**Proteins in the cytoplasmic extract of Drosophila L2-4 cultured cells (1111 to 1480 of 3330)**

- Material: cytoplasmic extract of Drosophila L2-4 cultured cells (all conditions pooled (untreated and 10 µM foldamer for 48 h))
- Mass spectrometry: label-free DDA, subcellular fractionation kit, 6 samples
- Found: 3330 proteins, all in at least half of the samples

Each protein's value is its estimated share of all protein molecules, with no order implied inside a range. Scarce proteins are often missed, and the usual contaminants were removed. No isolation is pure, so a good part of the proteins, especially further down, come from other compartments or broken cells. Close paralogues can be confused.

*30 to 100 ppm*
- ACC (Acetyl-CoA carboxylase)
- Acsl (Acyl-CoA synthetase long-chain, isoform A)
- Afg3l2 (AFG3 like matrix AAA peptidase subunit 2, isoform A)
- AGBE (1,4-alpha-glucan branching enzyme)
- AgmNAT (Agmatine N-acetyltransferase)
- Agpat3 (1-Acylglycerol-3-phosphate O-acyltransferase 3, isoform E)
- alpha-KGDHC (Dihydrolipoyllysine-residue succinyltransferase component of 2-oxoglutarate dehydrogenase complex, mitochondrial)
- alt (Aluminum tubes, isoform G)
- Ankrd49 (Ankyrin repeat domain-containing protein 49)
- anon-WO0118547.80 (FI21342p1)
- anon2A5 (RE28913p)
- AnxB11 (Annexin B11)
- AOX3 (Aldehyde oxidase 3, isoform A)
- AP-1gamma (AP-1 complex subunit gamma)
- AP-1sigma (AP complex subunit sigma)
- AP-2mu (Adaptor protein complex 2, mu subunit, isoform A)
- APP-BP1 (Nedd8-activating enzyme E1 regulatory subunit)
- Arc42 (Short-chain specific acyl-CoA dehydrogenase, mitochondrial)
- ArfGAP3 (ADP-ribosylation factor GTPase activating protein 3, isoform E)
- Arl1 (ADP-ribosylation factor-like protein 1)
- Arpc3B (Actin-related protein 2/3 complex subunit 3)
- AsnS (Asparagine synthetase [glutamine-hydrolyzing])
- Atg3 (Autophagy-related 3)
- ATPsynD (ATP synthase subunit d, mitochondrial)
- aurB (Aurora kinase B)
- BcDNA.LD29892 (SET and MYND domain-containing protein 4)
- BcDNA:RH17411 (GEO09647p1)
- bcn92 (LYR motif-containing protein 4 homolog)
- Bet3 (Trafficking protein particle complex subunit)
- betaggt-II (Geranylgeranyl transferase type-2 subunit beta)
- BicD (Protein bicaudal D)
- bl (Heterogeneous nuclear ribonucleoprotein K, isoform A)
- borr (Borealin)
- bsf (Bicoid stability factor)
- CalpA (Calpain-A)
- caz (RNA-binding protein cabeza)
- Cbp20 (Nuclear cap-binding protein subunit 2)
- Cbp80 (Nuclear cap-binding protein subunit 1)
- Cdc42 (Cdc42 homolog)
- ced-6 (PTB domain-containing adapter protein ced-6)
- cer (Crammer)
- cert (Ceramide transfer protein)
- CG11563-RA (Nucleolar protein 16)
- CG13886 (LD06737p1)
- CG14722 (WD repeat-containing protein 55 homolog)
- CG1542 (Probable rRNA-processing protein EBP2 homolog)
- CG1598 (ATPase ASNA1 homolog)
- CG17544-RA (Acyl-coenzyme A oxidase)
- CG17931 (Putative SERF-like protein)
- CG2396 (FI03455p)
- CG3224 (Zinc finger protein 593 homolog)
- CG32281 (tRNA (guanine(37)-N(1))-methyltransferase)
- CG32486 (Zinc finger TRAF-type-containing protein 1 homolog)
- CG3434 (Queuine tRNA-ribosyltransferase accessory subunit 2)
- CG3817 (RRP15-like protein)
- CG4572-RC (Carboxypeptidase)
- CG4829-RA (Uncharacterized protein, isoform D)
- CG5044-RB (3-hydroxyisobutyryl-CoA hydrolase, mitochondrial)
- CG5340 (LD12611p)
- CG5641 (Interleukin enhancer-binding factor 2 homolog)
- CG5902 (Uncharacterized protein CG5902)
- CG6153 (PITH domain-containing protein CG6153)
- CG8230 (Dymeclin)
- Chrac-14 (DNA polymerase epsilon subunit 3)
- Chro (Chromator, isoform A)
- cin (Molybdenum cofactor synthesis protein cinnamon)
- cindr (CIN85 and CD2AP related, isoform C)
- CK02656 (Uncharacterized protein, isoform B)
- Cks30A (Cyclin-dependent kinases regulatory subunit)
- Cks85A (Cyclin-dependent kinases regulatory subunit)
- Clbn (Ribosome quality control complex subunit NEMF homolog)
- cN-IIIB (7-methylguanosine phosphate-specific 5'-nucleotidase)
- cora (Protein 4.1 homolog)
- coro (Coronin)
- COX5A (Cytochrome c oxidase subunit 5A, mitochondrial)
- COX5B (Cytochrome c oxidase subunit 5B, isoform A)
- COX7A (Cytochrome c oxidase subunit 7A, mitochondrial)
- Cp190 (Centrosome-associated zinc finger protein Cp190)
- Cpr (NADPH--cytochrome P450 reductase)
- Csl4 (Csl4)
- CSN1b (COP9 signalosome complex subunit 1b)
- CSN7 (COP9 signalosome complex subunit 7)
- CSN8 (COP9 signalosome complex subunit 8)
- csul (Protein arginine N-methyltransferase 5)
- Ctps (CTP synthase)
- cv (Crossveinless)
- CycH (Cyclin-H)
- cyp33 (Peptidyl-prolyl cis-trans isomerase E)
- Cyp6a20 (Probable cytochrome P450 6a20)
- cyri (GH09096p)
- Cyt-c1 (Cytochrome c1, isoform A)
- D1 (Chromosomal protein D1)
- D2hgdh (D-2-hydroxyglutarate dehydrogenase, mitochondrial)
- d3635 (2',5'-phosphodiesterase 12)
- dco (Discs overgrown protein kinase)
- DCP1 (Decapping protein 1, isoform A)
- Ddx1 (ATP-dependent RNA helicase Ddx1)
- Dhfr (Dihydrofolate reductase)
- Dhrs4 (Dehydrogenase/reductase 4)
- Dmel\CG10343 (GM16226p)
- Dmel\CG11858 (Peptidyl-prolyl cis-trans isomerase)
- Dmel\CG13097 (U3 small nucleolar ribonucleoprotein protein MPP10)
- Dmel\CG1371 (Nodal modulator 3)
- Dmel\CG13893 (RE68566p)
- Dmel\CG14544 (tRNA (adenine(58)-N(1))-methyltransferase catalytic subunit TRMT61A)
- Dmel\CG14985 (FI11682p)
- Dmel\CG1572 (LD04844p)
- Dmel\CG15784 (IP13321p)
- Dmel\CG15877 (IP09724p)
- Dmel\CG1703 (ATP-binding cassette sub-family F member 1)
- Dmel\CG17219 (Histidine protein methyltransferase 1 homolog)
- Dmel\CG2091 (m7GpppX diphosphatase)
- Dmel\CG2915 (Zinc carboxypeptidase A 1)
- Dmel\CG30392 (Uncharacterized protein, isoform A)
- Dmel\CG32708 (Activator of basal transcription 1)
- Dmel\CG3534 (Xylulose kinase)
- Dmel\CG3566 (Cytochrome b5)
- Dmel\CG3808 (RRM domain-containing protein)
- Dmel\CG4036 (Uncharacterized protein, isoform A)
- Dmel\CG5068 (Protein phosphatase methylesterase 1)
- Dmel\CG5126 (LD42035p)
- Dmel\CG5377 (FI07666p)
- Dmel\CG5510 (RE50040p)
- Dmel\CG5554 (Thioredoxin-related transmembrane protein 1)
- Dmel\CG6330 (GH09623p)
- Dmel\CG6726 (N-acyl-aliphatic-L-amino acid amidohydrolase)
- Dmel\CG6805 (Uncharacterized protein, isoform B)
- Dmel\CG7182 (LD21269p)
- Dmel\CG7523 (Transmembrane protein 192)
- Dmel\CG7878 (RNA helicase)
- Dmel\CG7889 (FI07229p)
- Dmel\CG8173 (RE25723p)
- Dmel\CG8993 (GEO01508p1)
- Dmel\CG9578 (TIP41-like protein)
- Dmel\CG9643 (Protein-lysine N-methyltransferase CG9643)
- Dmel\CG9684 (Veneno)
- dnk (Deoxynucleoside kinase)
- Dph2 (2-(3-amino-3-carboxypropyl)histidine synthase subunit 2)
- Dref (DNA replication-related element factor, isoform A)
- drl (Tyrosine-protein kinase Drl)
- Drp1 (Dynamin-1-like protein)
- dSpb1 (Putative rRNA methyltransferase)
- EG:BACR7A4.17 (GPN-loop GTPase)
- eIF2A (Eukaryotic translation initiation factor 2A)
- eIF2B-gamma (Eukaryotic translation initiation factor 2B subunit gamma)
- EloB (Elongin B)
- EMC1 (ER membrane protein complex subunit 1)
- EMC3 (ER membrane protein complex subunit 3)
- ena (Protein enabled)
- EndoA (Endophilin-A)
- ens (Ensconsin, isoform E)
- FBpp0074674 (FI21813p1)
- Fdx2 (Adrenodoxin-like protein 2, mitochondrial)
- Fer1HCH (Ferritin heavy chain)
- FLASH (FLICE-associated huge protein, isoform A)
- Flo1 (Flotillin-1)
- Flo2 (Flotillin 2, isoform F)
- fmt (Fiery mountain, isoform B)
- Fntb (Protein farnesyltransferase subunit beta)
- Galphai (G protein alpha i subunit)
- Galphaq (G protein alpha q subunit)
- Galt (Probable galactose-1-phosphate uridylyltransferase)
- gammaTub23C (Tubulin gamma-1 chain)
- Gart (Trifunctional purine biosynthetic protein adenosine-3)
- GckIII (non-specific serine/threonine protein kinase)
- Gdh (Glutamate dehydrogenase, mitochondrial)
- Ge-1 (Enhancer of mRNA-decapping protein 4 homolog)
- Gint3 (GDI interacting protein 3, isoform B)
- Gp210 (Nuclear pore membrane glycoprotein 210)
- Grx5 (Glutaredoxin-related protein 5, mitochondrial)
- GstE9 (Glutathione S transferase E9)
- GstT4 (GH16740p)
- Hacl (2-hydroxyacyl-CoA lyase)
- HBS1 (Protein HBS1)
- HDAC1 (Histone deacetylase HDAC1)
- Hex-A (Phosphotransferase)
- hfp (Poly(U)-binding-splicing factor hfp)
- Hmu (Adipocyte plasma membrane-associated protein Hemomucin)
- Hou (Houki)
- how (Protein held out wings)
- HP1b (FI06908p)
- Hrs (Hepatocyte growth factor-regulated tyrosine kinase substrate)
- Hsdl2 (Hydroxysteroid dehydrogenase-like protein 2)
- HSP20 (NudC domain-containing protein 1)
- hts (Protein hu-li tai shao)
- icln (Methylosome subunit pICln)
- Ide (Insulin-degrading enzyme)
- Idh3g (Isocitrate dehydrogenase (NAD(+)) 3 non-catalytic subunit gamma, isoform C)
- Indy (Protein I'm not dead yet)
- IntS11 (Integrator complex subunit 11)
- Ipk2 (Kinase)
- Irbp (ATP-dependent DNA helicase 2 subunit 1)
- Ist1 (IST1 homolog)
- JhI-26 (Juvenile hormone-inducible protein 26)
- jim (Jim, isoform I)
- Jra (Transcription factor Jra)
- kermit (GH21964p)
- Klc (Kinesin light chain)
- krimp (Tudor domain-containing protein krimp)
- krz (Kurtz arrestin)
- l(2)37Ce (Dynactin subunit 6)
- l(3)neo7 (U6 snRNA-associated Sm-like protein LSm8)
- Lamp1 (Lysosome-associated membrane glycoprotein 5)
- Lamtor4 (Ragulator complex protein LAMTOR4 homolog)
- lap (Phosphatidylinositol-binding clathrin assembly protein LAP)
- lark (RNA-binding protein lark)
- Larp4B (La-related protein Larp4B)
- levy (Levy, isoform A)
- lolal (Longitudinals lacking protein-like)
- mad2 (Mitotic spindle assembly checkpoint protein MAD2A)
- mahe (RNA helicase)
- MAP1A (Methionine aminopeptidase)
- Mcm6 (DNA replication licensing factor Mcm6)
- me31B (ATP-dependent RNA helicase me31b)
- Mecr (Enoyl-[acyl-carrier-protein] reductase, mitochondrial)
- MED30 (Mediator of RNA polymerase II transcription subunit 30)
- MESK2 (Misexpression suppressor of KSR 2, isoform K)
- Mgtor (Nucleoprotein TPR)
- Mkk4 (MAP kinase kinase 4, isoform A)
- mRpS33 (Small ribosomal subunit protein mS33)
- mt:CoII (Cytochrome c oxidase subunit 2)
- muc (Dihydrolipoamide acetyltransferase component of pyruvate dehydrogenase complex)
- Mvd (Diphosphomevalonate decarboxylase)
- Myo61F (Unconventional myosin IC)
- NAT1 (NAT1, isoform D)
- ncd (Protein claret segregational)
- ND-18 (NADH dehydrogenase [ubiquinone] iron-sulfur protein 4, mitochondrial)
- Ndc1 (Nucleoporin Ndc1)
- Ndf (Cytokine-like nuclear factor N-PAC)
- Nfs1 (Cysteine desulfurase, mitochondrial)
- Nle (Protein Notchless)
- Nmda1 (GH12715p)
- Nmt (Glycylpeptide N-tetradecanoyltransferase)
- Nnp-1 (Ribosomal RNA processing protein 1 homolog)
- nocte (LP18708p)
- Not3 (CCR4-NOT transcription complex subunit 3, isoform A)
- Npl4 (Nuclear protein localization protein 4 homolog)
- Ns3 (Large subunit GTPase 1 homolog)
- Nsf2 (Vesicle-fusing ATPase 2)
- nsl1 (Non-specific lethal 1, isoform F)
- NUCB1 (Nucleobindin 1)
- Nulp1 (BcDNA.GH11023)
- Nup43 (Nucleoporin 43kD)
- Nup75 (Nuclear pore complex protein Nup75)
- Oga (O-GlcNAcase)
- orion (LD24308p)
- Osbp (Oxysterol-binding protein)
- Ostgamma (GH11935p)
- Ote (Otefin)
- Otud6 (ubiquitinyl hydrolase 1)
- p115 (General vesicular transport factor p115)
- p24-1 (P24-related-1, isoform A)
- P58IPK (LD25575p)
- Pak3 (Non-specific serine/threonine protein kinase)
- parvin (GH23568p)
- pav (Kinesin-like protein)
- PDCD-5 (GEO07442p1)
- pelo (Protein pelota)
- peng (Protein penguin)
- Pfdn4 (Probable prefoldin subunit 4)
- pins (LD33695p)
- Pld3 (GM01519p)
- PMCA (Calcium-transporting ATPase)
- Polr1C (DNA-directed RNA polymerases I and III subunit RPAC1)
- Polr2C (DNA-directed RNA polymerase II subunit RPB3)
- Polr2K (DNA-directed RNA polymerases I, II, and III subunit RPABC4)
- Prpk (Non-specific serine/threonine protein kinase)
- Psi (P-element somatic inhibitor, isoform A)
- Pus1 (Pseudouridine synthase 1, isoform B)
- Pus7 (Pseudouridylate synthase 7 homolog)
- Pvr (PDGF-and VEGF-receptor related, isoform O)
- pzg (LD15904p)
- qm (Quemao, isoform C)
- Rab14 (Ras-related protein Rab-14)
- Rab35 (LD21953p)
- Rab8 (LD44762p)
- Ras64B (Ras-like protein 2)
- Rbm13 (Protein MAK16 homolog)
- Rep (Rab proteins geranylgeranyltransferase component A)
- rig (Gem-associated protein 5)
- RNaseZ (Ribonuclease Z, mitochondrial)
- Rnp4F (RNA-binding protein 4F)
- Rox8 (Rox8, isoform B)
- RpL24-like (Probable ribosome biogenesis protein RLP24)
- RpS15Ab (Small ribosomal subunit protein uS8B)
- Rrp1 (Recombination repair protein 1)
- Rrp4 (Ribosomal RNA-processing protein 4)
- Rrp46 (FI06805p)
- RtcB (RNA-splicing ligase RtcB homolog)
- Rtnl1 (Reticulon-like protein)
- SamDC (S-adenosylmethionine decarboxylase proenzyme)
- Sap-r (Saposin-related, isoform B)
- Sap47 (Synapse-associated protein of 47 kDa)
- Sbds (Ribosome maturation protein SBDS)
- Scamp (Secretory carrier-associated membrane protein)
- Scot (Succinyl-CoA:3-ketoacid-coenzyme A transferase, mitochondrial)
- scramb2 (Phospholipid scramblase)
- Sec24AB (Secretory 24AB, isoform C)
- SelT (Thioredoxin reductase-like selenoprotein T homolog CG3887)
- Sep15 (CG7484 protein)
- Sf3b3 (Splicing factor 3B subunit 3)
- sgg (Protein kinase shaggy)
- shep (Protein alan shepard)
- sle (Protein slender lobes)
- slik (Sterile20-like kinase, isoform F)
- SMC2 (Structural maintenance of chromosomes protein)
- sni (LD36273p)
- SPARC (BM-40)
- Spase22-23 (Signal peptidase complex subunit 3)
- Spase25 (Signal peptidase complex subunit 2)
- Spn42Da (IP16419p)
- Spp (SD07518p)
- Srlp (LP03547p)
- Srp9 (Signal recognition particle 9 kDa protein)
- ste24a (CAAX prenyl protease)
- Su(fu) (Suppressor of fused homolog)
- Sucb (Succinate--CoA ligase)
- sws (Neuropathy target esterase sws)
- Synd (Syndapin, isoform C)
- Tailor (Terminal uridylyltransferase Tailor)
- Tango11 (Transport and Golgi organization protein 11)
- Tango9 (LP09696p)
- Tbc1d8-9 (GH16847p)
- Tcs3 (Probable tRNA N6-adenosine threonylcarbamoyltransferase)
- TFAM (LD40493p)
- Thg (Probable tRNA(His) guanylyltransferase)
- TMPK (Thymidylate kinase)
- Tnpo (Transportin-1)
- Torsin (Torsin-like protein)
- Trax (FI16517p1)
- Trm7-32 (tRNA (cytidine(32)-2'-O)-methyltransferase)
- Trmt10A (tRNA (guanine(9)-N(1))-methyltransferase Trmt10A)
- Trp1 (Translocation protein SEC62)
- Tspo (GH02075p)
- Tsr1 (Pre-rRNA-processing protein TSR1 homolog)
- TTLL12 (LD38689p)
- twin (Poly(A)-specific ribonuclease)
- U2A (Probable U2 small nuclear ribonucleoprotein A')
- U2af50 (Splicing factor U2AF 50 kDa subunit)
- Uba3 (Nedd8-activating enzyme E1 catalytic subunit)
- Ubc7 (Ubiquitin-conjugating enzyme E2 G2)
- UbcE2H (Ubiquitin-conjugating enzyme E2 H)
- Ufd1 (Ubiquitin fusion degradation protein 1 homolog)
- Uggt (UDP-glucose:glycoprotein glucosyltransferase)
- Unc-76 (LD08195p)
- Usp10 (ubiquitinyl hydrolase 1)
- Vha100-2 (V-type proton ATPase subunit a)
- vlc (RE52822p)
- Vps24 (GH14561p)
- Wdr82 (WD repeat-containing protein 82)
- wmd (Serine-threonine kinase receptor-associated protein)
- yata (N-terminal kinase-like protein)
- yki (Transcriptional coactivator yorkie)
- zda (Peptidylprolyl isomerase)
- Zfrp8 (Zinc finger protein RP-8, isoform A)

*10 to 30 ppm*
- Ars2 (Serrate RNA effector molecule homolog)
- CG11134 (Probable methylthioribulose-1-phosphate dehydratase)
- CHIP (RING-type E3 ubiquitin transferase)
- Ciz1 (Ciz1 zinc finger protein, isoform A)
- Cul4 (Cullin 4, isoform A)
- Dmel\CG1092 (RE36666p)
- Dmel\CG2972 (RNA-binding protein NOB1)
- EMC10 (ER membrane protein complex subunit 10)
- hpo (Serine/threonine-protein kinase hippo)
- l(3)80Fj (Lethal (3) 80Fj, isoform A)
- Pak (Serine/threonine-protein kinase Pak)
- Phm (Peptidylglycine alpha-hydroxylating monooxygenase)
- Snx27 (LD13361p)
- Spt-I (Serine palmitoyltransferase 1)
- ssx (Protein sex-lethal)